# ABC transporter, periplasmic substrate-binding protein (PSPTO_3717), Pseudomonas syringae

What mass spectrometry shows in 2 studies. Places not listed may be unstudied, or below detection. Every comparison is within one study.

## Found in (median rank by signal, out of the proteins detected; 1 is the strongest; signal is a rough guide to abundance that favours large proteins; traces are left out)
cultured cells  #1500 of 3100 (1 study)
leaf (Arabidopsis thaliana with Pseudomonas syringae)  #3500 of 5400 (1 study)

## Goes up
Pseudomonas syringae pv. tomato DC3000 cells grown in KB medium | evolved strains after long-term serial passaging vs ancestral strain | 1.6× (n=3)